Title: DGDG 36:2

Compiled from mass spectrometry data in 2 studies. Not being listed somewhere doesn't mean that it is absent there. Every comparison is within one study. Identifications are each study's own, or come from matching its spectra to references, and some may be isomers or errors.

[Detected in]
  leaf (Arabidopsis thaliana) — 1 study
  root (Arabidopsis thaliana) — 1 study
  cultured cells (Streptococcus pyogenes) — 1 study